# Heat shock 70 kDa protein, mitochondrial (LOC100191408) in Zea mays

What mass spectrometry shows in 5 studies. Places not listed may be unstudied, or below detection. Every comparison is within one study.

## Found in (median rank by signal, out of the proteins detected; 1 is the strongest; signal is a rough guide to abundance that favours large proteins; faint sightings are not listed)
• root | rank 410 of 1600 (2 studies, 260 to 560)
• embryo | rank 540 of 1700 (1 study)
• root (Zea mays with Herbaspirillum seropedicae) | rank 540 of 1000 (1 study)
• leaf | rank 720 of 1600 (2 studies, 710 to 720)
• callus | rank 970 of 1400 (1 study)

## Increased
• leaves of popcorn maize seedlings of the osmotic-tolerant inbred line 1824-2 | PEG osmotic stress vs control in tolerant line | 1.7× (n=3)

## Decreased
• callus induced in culture from immature zygotic embryos of maize Tuxpeño VS-535 vs immature zygotic embryos of maize Tuxpeño VS-535 | callus induced from immature embryo (one month) vs immature embryo | 1.8× (n=3)